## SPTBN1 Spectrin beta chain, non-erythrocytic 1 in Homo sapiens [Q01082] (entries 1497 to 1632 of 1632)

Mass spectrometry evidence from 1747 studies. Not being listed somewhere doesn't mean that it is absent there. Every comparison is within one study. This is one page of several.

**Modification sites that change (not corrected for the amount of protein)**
S2160 phosphorylation (Q01082): human OVCAR5 ovarian cancer cells | cisplatin for 24 h vs untreated, V5 control cells | 2.6x higher (n=4)
S2161 phosphorylation (Q01082): human 5637 bladder cancer cells | hypoxia and glucose deprivation vs normoxia and glucose-replete | 1.5x higher (n=3)
S2161 phosphorylation (Q01082): human primary CD8+ T cells | prostaglandin E2 vs untreated | 10x higher (n=5)
S2161 phosphorylation (Q01082): human OVCAR5 ovarian cancer cells | cisplatin for 24 h vs untreated, V5 control cells | 2.6x higher (n=4)
S2161 phosphorylation (Q01082): human OVCAR5 ovarian cancer cells | cisplatin for 24 h vs untreated, V5-CT45 cells | 2.3x higher (n=4)
S2161 phosphorylation (Q01082): human retinal pigment epithelial cells | okadaic acid vs untreated | 1.4x lower (n=3)
S2161 phosphorylation (Q01082): differentiated human SGBS adipocytes at day 12 vs human SGBS preadipocytes | differentiated adipocytes (solvent) vs preadipocytes | 1.9x higher (n=4)
S2161 phosphorylation (Q01082): human SW-480 colorectal adenocarcinoma cells | LB-100 (4 µM, 12 h) vs untreated | 2.2x lower (n=4)
S2164 phosphorylation (Q01082): washed blood platelets from healthy adult volunteers | CRP-XL (10 µg/ml, 5 min) vs resting | 1.5x lower (n=5)
S2164 phosphorylation (Q01082): human retinal pigment epithelial cells | okadaic acid vs untreated | 1.5x lower (n=3)
S2164 phosphorylation (Q01082): human RPE1 epithelial cells | DYRK1B-SFB overexpression (doxycycline, 36 h) vs DYRK1B control line | 1.3x higher (n=2)
S2164 phosphorylation (Q01082): differentiated human SGBS adipocytes at day 12 vs human SGBS preadipocytes | differentiated adipocytes (solvent) vs preadipocytes | 2x higher (n=4)
S2164 phosphorylation (Q01082): human SW-480 colorectal adenocarcinoma cells | LB-100 (4 µM, 12 h) vs untreated | 2.5x lower (n=4)
S2165 phosphorylation (Q01082): human ACHN kidney cancer cells with RICTOR shRNA vs human ACHN kidney cancer cells with scrambled shRNA | RICTOR shRNA vs scrambled shRNA, both not irradiated | 51x lower (n=4)
S2165 phosphorylation (Q01082): human ACHN kidney cancer cells with RICTOR shRNA | ionizing irradiation vs not irradiated, RICTOR knockdown | 26x higher (n=4)
S2165 phosphorylation (Q01082): human HEK293 cells | 14H SGK inhibitor vs DMSO, both with IGF1 | 1.5x higher (n=3)
S2165 phosphorylation (Q01082): human liver cancer cells | PIM3 overexpression vs control | 3x higher (n=3)
S2165 phosphorylation (Q01082): human MIA PaCa-2 pancreatic cancer cells | MRTX1257 (24 h) vs DMSO | 1.3x higher (n=4)
S2165 phosphorylation (Q01082): differentiated human SGBS adipocytes at day 12 vs human SGBS preadipocytes | differentiated adipocytes (solvent) vs preadipocytes | 2x higher (n=4)
S2165 phosphorylation (Q01082): human SW-480 colorectal adenocarcinoma cells | LB-100 (4 µM, 12 h) vs untreated | 2.2x lower (n=4)
S2167 phosphorylation (A0A087WUZ3): human MDA-MB-231 breast cancer cells | 500 nM HSND80 (4 h) vs DMSO | 2x lower (n=4)
S2167 phosphorylation (A0A087WUZ3): human OE19 oesophageal adenocarcinoma cells | lapatinib (24 h) vs DMSO | 2.1x higher (n=3)
S2169 phosphorylation (Q01082): human 5637 bladder cancer cells | hypoxia and glucose deprivation vs normoxia and glucose-replete | 10x lower (n=3)
S2169 phosphorylation (Q01082): human HepG2 cells | 10% serum (10 min) vs untreated | 1.9x lower (n=4)
S2169 phosphorylation (Q01082): human MIA PaCa-2 pancreatic cancer cells | MRTX1257 (24 h) vs DMSO | 2.2x higher (n=4)
S2169 phosphorylation (Q01082): human OVCAR5 ovarian cancer cells | cisplatin for 24 h vs untreated, V5 control cells | 2.1x higher (n=4)
S2169 phosphorylation (Q01082): human OVCAR-8 ovarian cancer cells | brigatinib (2.5 µM, 24 h) vs untreated | 1.4x higher (n=3)
S2169 phosphorylation (Q01082): human retinal pigment epithelial cells | USP7 inhibitor (4 h) vs untreated | 1.6x lower (n=2)
S2169 phosphorylation (Q01082): human retinal pigment epithelial cells | okadaic acid vs untreated | 1.6x lower (n=3)
S2169 phosphorylation (Q01082): human pluripotent stem cells differentiating into cerebral organoids | 8 days vs 0 min of differentiation | 1.4x lower (n=4)
S2169 phosphorylation (Q01082): human SW-480 colorectal adenocarcinoma cells | LB-100 (4 µM, 12 h) vs untreated | 1.8x lower (n=4)
S2169 phosphorylation (Q01082): human SW837 colorectal cancer cells | MRTX1257 (24 h) vs DMSO | 2x higher (n=4)
S2169 phosphorylation (Q01082): human SW837 colorectal cancer cells | MRTX1257 (72 h) vs DMSO | 3.6x higher (n=4)
S2171 phosphorylation (A0A087WUZ3): human MDA-MB-231 breast cancer cells | 500 nM HSND80 (4 h) vs DMSO | 2.8x lower (n=4)
S2171 phosphorylation (A0A087WUZ3): human OE19 oesophageal adenocarcinoma cells | lapatinib (24 h) vs DMSO | 1.7x higher (n=3)
S2172 phosphorylation (Q01082): human OVCAR5 ovarian cancer cells | cisplatin for 24 h vs untreated, V5 control cells | quantified only in V5 cisplatin 24h (n=4)
S2197 phosphorylation (Q01082): human RPE1 epithelial cells | DYRK1B-SFB overexpression (doxycycline, 36 h) vs DYRK1B control line | 1.5x higher (n=2)
S2307 and/or S2316 and/or T2317 phosphorylation (Q01082): differentiated human SGBS adipocytes at day 12 | 2 µM rosiglitazone vs solvent control | 1.8x lower (n=4)
S2307 and/or S2316 and/or T2317 phosphorylation (Q01082): differentiated human SGBS adipocytes at day 12 vs human SGBS preadipocytes | differentiated adipocytes (solvent) vs preadipocytes | quantified only in solvent (n=4)
S2308 phosphorylation (Q01082): differentiated human SGBS adipocytes at day 12 | 2 µM rosiglitazone vs solvent control | 1.8x lower (n=4)
S2308 phosphorylation (Q01082): differentiated human SGBS adipocytes at day 12 vs human SGBS preadipocytes | differentiated adipocytes (solvent) vs preadipocytes | quantified only in solvent (n=4)
S2314 phosphorylation (Q01082): differentiated human SGBS adipocytes at day 12 | 2 µM rosiglitazone vs solvent control | 1.8x lower (n=4)
S2314 phosphorylation (Q01082): differentiated human SGBS adipocytes at day 12 vs human SGBS preadipocytes | differentiated adipocytes (solvent) vs preadipocytes | 15x higher (n=4)
S2316 phosphorylation (Q01082): human A549-ACE2 cells | SARS-CoV-2 infection (24 h) vs mock | 2.6x lower (n=3)
S2316 phosphorylation (Q01082): human BL-2 Burkitt lymphoma cells | 30 min anti-IgM stimulation vs unstimulated, both with DMSO solvent | 3.4x lower (n=2)
S2316 phosphorylation (Q01082): human SW837 colorectal cancer cells | MRTX1257 (24 h) vs DMSO | 1.5x higher (n=4)
S2319 phosphorylation (Q01082): human A549-ACE2 cells | SARS-CoV-2 infection (24 h) vs mock | 3.6x lower (n=3)
S2319 phosphorylation (Q01082): human MCF7 breast cancer cells | long-term estrogen-deprived (LTED) vs parental, both serum-starved and unstimulated | 8x lower (n=3)
S2319 phosphorylation (Q01082): differentiated human SGBS adipocytes at day 12 | 2 µM rosiglitazone vs solvent control | 1.8x lower (n=4)
S2319 phosphorylation (Q01082): differentiated human SGBS adipocytes at day 12 vs human SGBS preadipocytes | differentiated adipocytes (solvent) vs preadipocytes | 7.7x higher (n=4)
S2319 phosphorylation (Q01082): human SW837 colorectal cancer cells | MRTX1257 (72 h) vs DMSO | 1.4x higher (n=4)
S2338 phosphorylation (Q01082): human BT-474 cells | 10% serum (10 min) vs untreated | 110x higher (n=4)
S2338 phosphorylation (Q01082): human PANC-1 pancreatic carcinoma cells | vvDD-IL2 vaccinia virus infection vs mock | 1.3x higher (n=4)
S2340 phosphorylation (Q01082): differentiated human SGBS adipocytes at day 12 | 2 µM rosiglitazone vs solvent control | 2.3x higher (n=4)
S2341 phosphorylation (Q01082): human A549-ACE2 cells | SARS-CoV-2 infection (24 h) vs mock | 2.1x lower (n=3)
S2341 phosphorylation (Q01082): human BL-2 Burkitt lymphoma cells | 30 min anti-IgM stimulation vs unstimulated, both with DMSO solvent | 1.7x lower (n=2)
S2341 phosphorylation (Q01082): human MIA PaCa-2 pancreatic cancer cells | MRTX1257 (24 h) vs DMSO | 1.4x lower (n=4)
S2341 phosphorylation (Q01082): human OVCAR5 ovarian cancer cells | cisplatin for 24 h vs untreated, V5-CT45 cells | 1.7x lower (n=4)
S2341 phosphorylation (Q01082): human PANC-1 pancreatic carcinoma cells | vvDD-IL2 vaccinia virus infection vs mock | 1.4x lower (n=4)
S2341 phosphorylation (Q01082): human retinal pigment epithelial cells | USP7 inhibitor (2 h) vs untreated | 1.5x lower (n=3)
S2341 phosphorylation (Q01082): human RPE1 epithelial cells | DYRK1B-SFB overexpression (doxycycline, 36 h) vs DYRK1B control line | 1.5x lower (n=2)
S2341 phosphorylation (Q01082): differentiated human SGBS adipocytes at day 12 | 2 µM rosiglitazone vs solvent control | 2.4x higher (n=4)
S2341 phosphorylation (Q01082): human skin-derived mast cells cultured from skin | SCF (8 min) vs untreated | 2.8x lower (n=3)
S2341 phosphorylation (Q01082): human skin-derived mast cells cultured from skin | SCF (30 min) vs untreated | 7.1x lower (n=3)
S2341 phosphorylation (Q01082): human skin-derived mast cells cultured from foreskin tissue | SCF (8 min) vs untreated | 2.8x lower (n=3)
S2341 phosphorylation (Q01082): human skin-derived mast cells cultured from foreskin tissue | SCF (30 min) vs untreated | 7.1x lower (n=3)
S2341 phosphorylation (Q01082): human pluripotent stem cells differentiating into cerebral organoids | 8 days vs 0 min of differentiation | 1.5x lower (n=4)
S2341 phosphorylation (Q01082): human U251 glioblastoma cells | 10 µM ALGERNON (72 h) vs untreated | 1.9x higher (n=4)
S2341 phosphorylation (Q01082): orthotopic xenograft tumours of human HPAF-II pancreatic cancer cells in NSG mice | ETC-159 (56 h) vs vehicle | 2.4x lower (n=5)
S2358 phosphorylation (Q01082): human 5637 bladder cancer cells | hypoxia and glucose deprivation vs normoxia and glucose-replete | 3.2x higher (n=3)
S2358 phosphorylation (Q01082): human BL-2 Burkitt lymphoma cells | 30 min anti-IgM stimulation vs unstimulated, both with DMSO solvent | 3.1x higher (n=2)
S2358 phosphorylation (Q01082): human MM.1S multiple myeloma cells | z-VAD-FMK added to carfilzomib vs carfilzomib alone | 3.3x lower (n=3)
S2358 phosphorylation (Q01082): human PANC-1 pancreatic carcinoma cells | vvDD-IL2 vaccinia virus infection vs mock | 2.2x higher (n=4)
S2358 phosphorylation (Q01082): human pancreatic ductal adenocarcinoma cells | copanlisib plus subasumstat (24 h) vs vehicle control (24 h) | 2x higher (n=3)
S2358 phosphorylation (Q01082): human retinal pigment epithelial cells | USP7 inhibitor (2 h) vs untreated | 2.2x higher (n=3)
S2358 phosphorylation (Q01082): human retinal pigment epithelial cells | USP7 inhibitor (4 h) vs untreated | 2.8x higher (n=2)
S2358 phosphorylation (Q01082): human retinal pigment epithelial cells | okadaic acid vs untreated | 4.3x higher (n=3)
S2358 phosphorylation (Q01082): human RPE1 epithelial cells | DYRK1B-SFB overexpression (doxycycline, 36 h) vs DYRK1B control line | 1.6x lower (n=2)
S2358 phosphorylation (Q01082): human SW-480 colorectal adenocarcinoma cells | LB-100 (4 µM, 12 h) vs untreated | 2.6x higher (n=4)
S446 phosphorylation (Q01082): human cardiac myocytes (HCM) in culture | 10% serum (10 min) vs untreated | 2.5x lower (n=4)
S446 phosphorylation (Q01082): human RPE-1 retinal pigment epithelial cells | kinase-dead DYRK1A(K188R)-SFB vs wild-type DYRK1A-SFB overexpression | 1.9x lower (n=4)
S825 phosphorylation (Q01082): human RPE1 epithelial cells | DYRK1B-SFB overexpression (doxycycline, 36 h) vs DYRK1B control line | 2.4x higher (n=2)
S938 phosphorylation (Q01082): human OE19 oesophageal adenocarcinoma cells | lapatinib (24 h) vs DMSO | 1.7x higher (n=3)
S956 phosphorylation (Q01082): human cardiac myocytes (HCM) in culture | 10% serum (10 min) vs untreated | 7.5x lower (n=4)
T1462 phosphorylation (Q01082): human BL-2 Burkitt lymphoma cells | 30 min anti-IgM stimulation vs unstimulated, both with DMSO solvent | 1.8x higher (n=2)
T1462 phosphorylation (Q01082): human PANC-1 pancreatic carcinoma cells | vvDD-IL2 vaccinia virus infection vs mock | 1.6x higher (n=4)
T2155 phosphorylation (Q01082): human OVCAR5 ovarian cancer cells | cisplatin for 24 h vs untreated, V5 control cells | 3.5x higher (n=4)
T2155 phosphorylation (Q01082): human OVCAR5 ovarian cancer cells | cisplatin for 24 h vs untreated, V5-CT45 cells | 2.1x higher (n=4)
T2159 phosphorylation (Q01082): human OVCAR5 ovarian cancer cells | cisplatin for 24 h vs untreated, V5 control cells | 3.2x higher (n=4)
T2159 phosphorylation (Q01082): human OVCAR5 ovarian cancer cells | cisplatin for 24 h vs untreated, V5-CT45 cells | 2.1x higher (n=4)
T2159 and/or S2160 phosphorylation (Q01082): differentiated human SGBS adipocytes at day 12 | 2 µM rosiglitazone vs solvent control | 2x higher (n=4)
T2171 phosphorylation (Q01082): differentiated human SGBS adipocytes at day 12 | 2 µM rosiglitazone vs solvent control | 1.9x higher (n=4)
T2187 phosphorylation (Q01082): human 5637 bladder cancer cells | hypoxia and glucose deprivation vs normoxia and glucose-replete | 3.9x higher (n=3)
T2187 phosphorylation (Q01082): human BL-2 Burkitt lymphoma cells | 30 min anti-IgM stimulation vs unstimulated, both with DMSO solvent | 1.6x higher (n=2)
T2187 phosphorylation (Q01082): human D425 medulloblastoma cells | bFGF (50 ng/ml, 5 min) vs PBS, both with DMSO pretreatment | 1.5x lower (n=3)
T2187 phosphorylation (Q01082): human D425 medulloblastoma cells | bFGF (50 ng/ml, 5 min) vs PBS, both with Prostetin pretreatment | 1.4x lower (n=3)
T2187 phosphorylation (Q01082): human D425 medulloblastoma cells | Prostetin (250 nM, 1 h) vs DMSO, both stimulated with bFGF | 1.5x lower (n=3)
T2187 phosphorylation (Q01082): human Jurkat T cells | activation for 15 min vs unstimulated | 3.6x lower (n=3)
T2187 phosphorylation (Q01082): human Jurkat T cells | activation for 6 h vs unstimulated | 9.4x lower (n=3)
T2187 phosphorylation (Q01082): human Jurkat T cells | activation for 18 h vs unstimulated | 3.6x lower (n=3)
T2187 phosphorylation (Q01082): human PANC-1 pancreatic carcinoma cells | vvDD-IL2 vaccinia virus infection vs mock | 1.7x lower (n=4)
T2187 phosphorylation (Q01082): human RPE-1 retinal pigment epithelial cells | kinase-dead DYRK1A(K188R)-SFB vs wild-type DYRK1A-SFB overexpression | 1.3x lower (n=4)
T2187 phosphorylation (Q01082): differentiated human SGBS adipocytes at day 12 | 2 µM rosiglitazone vs solvent control | quantified only in rosiglitazone (n=4)
T2187 phosphorylation (Q01082): human U251 glioblastoma cells carrying doxycycline-inducible shRNA | DYRK1A knockdown (doxycycline 72 h) vs same cells without doxycycline | 2.9x lower (n=4)
T2195 phosphorylation (Q01082): human retinal pigment epithelial cells | okadaic acid vs untreated | 1.5x higher (n=3)
T2195 phosphorylation (Q01082): human RPE-1 retinal pigment epithelial cells | DYRK1A(WT)-SFB overexpression vs parental | 7.7x higher (n=4)
T2195 phosphorylation (Q01082): human RPE-1 retinal pigment epithelial cells | kinase-dead DYRK1A(K188R)-SFB vs wild-type DYRK1A-SFB overexpression | 7.3x lower (n=4)
T2320 phosphorylation (Q01082): human A549-ACE2 cells | SARS-CoV-2 infection (24 h) vs mock | 3.2x lower (n=3)
T2320 phosphorylation (Q01082): human BL-2 Burkitt lymphoma cells | 30 min anti-IgM stimulation vs unstimulated, both with DMSO solvent | 3.2x lower (n=2)
T2320 phosphorylation (Q01082): human cardiac myocytes (HCM) in culture | 10% serum (10 min) vs untreated | 2x lower (n=4)
T2320 phosphorylation (Q01082): human DLD-1 cells | 10% serum (10 min) vs untreated | 1.6x lower (n=4)
T2320 phosphorylation (Q01082): human HaCaT cells | 10% serum (10 min) vs untreated | 2.2x lower (n=4)
T2320 phosphorylation (Q01082): human foreskin fibroblast HFF-1 cells | monkeypox virus infection (12 h) vs mock | 2x lower (n=5)
T2320 phosphorylation (Q01082): human MIA PaCa-2 cells | 10% serum (10 min) vs untreated | 2x lower (n=4)
T2320 phosphorylation (Q01082): differentiated human SGBS adipocytes at day 12 | 2 µM rosiglitazone vs solvent control | 1.8x lower (n=4)
T2320 phosphorylation (Q01082): differentiated human SGBS adipocytes at day 12 vs human SGBS preadipocytes | differentiated adipocytes (solvent) vs preadipocytes | 5.1x higher (n=4)
T2320 phosphorylation (Q01082): human pluripotent stem cells differentiating into cerebral organoids | 4 days vs 0 min of differentiation | 1.5x lower (n=4)
T2320 phosphorylation (Q01082): human pluripotent stem cells differentiating into cerebral organoids | 8 days vs 0 min of differentiation | 1.6x lower (n=4)
T2320 phosphorylation (Q01082): human SW837 colorectal cancer cells | MRTX1257 (72 h) vs DMSO | 1.7x higher (n=4)
T2320 phosphorylation (Q01082): human U251 glioblastoma cells | 10 µM ALGERNON (72 h) vs untreated | 1.6x lower (n=4)
T2328 phosphorylation (Q01082): human 5637 bladder cancer cells | hypoxia and glucose deprivation vs normoxia and glucose-replete | 2.9x higher (n=3)
T2328 phosphorylation (Q01082): human BL-2 Burkitt lymphoma cells | 30 min anti-IgM stimulation vs unstimulated, both with DMSO solvent | 2.1x higher (n=2)
T2328 phosphorylation (Q01082): human D425 medulloblastoma cells | bFGF (50 ng/ml, 5 min) vs PBS, both with DMSO pretreatment | 1.3x lower (n=3)
T2328 phosphorylation (Q01082): human D425 medulloblastoma cells | Prostetin (250 nM, 1 h) vs DMSO, both stimulated with bFGF | 1.3x lower (n=3)
T2328 phosphorylation (Q01082): human HMEC-1 microvascular endothelial cells | calcium ionophore-derived EVs (30 min) vs PBS | 1.8x lower (n=3)
T2328 phosphorylation (Q01082): human Jurkat T cells | activation for 15 min vs unstimulated | 3.8x lower (n=3)
T2328 phosphorylation (Q01082): human Jurkat T cells | activation for 6 h vs unstimulated | 7x lower (n=3)
T2328 phosphorylation (Q01082): human Jurkat T cells | activation for 18 h vs unstimulated | 4x lower (n=3)
T2328 phosphorylation (Q01082): human PANC-1 pancreatic carcinoma cells | vvDD-IL2 vaccinia virus infection vs mock | 1.3x lower (n=4)
T2328 phosphorylation (Q01082): human RPE1 epithelial cells | DYRK1B-SFB overexpression (doxycycline, 36 h) vs DYRK1B control line | 1.5x higher (n=2)
T2328 phosphorylation (Q01082): differentiated human SGBS adipocytes at day 12 | 2 µM rosiglitazone vs solvent control | 1.7x lower (n=4)
T2328 phosphorylation (Q01082): differentiated human SGBS adipocytes at day 12 vs human SGBS preadipocytes | differentiated adipocytes (solvent) vs preadipocytes | 26x higher (n=4)
T346 phosphorylation (Q01082): human cardiac myocytes (HCM) in culture | 10% serum (10 min) vs untreated | 2.1x lower (n=4)
Y1680 tyrosine phosphorylation (Q01082): human TMD8 B-cell lymphoma cells expressing analog-sensitive CSK-T266G | 3-IB-PP1 (120 min) vs DMSO | 2.5x lower (n=2)
Y777 tyrosine phosphorylation (Q01082): human HBL1 B-cell lymphoma cells | CSK inhibitor (120 min) vs DMSO | 1.5x lower (n=3)
Y777 tyrosine phosphorylation (Q01082): human TMD8 B-cell lymphoma cells | CSK inhibitor (120 min) vs DMSO | 1.8x higher (n=3)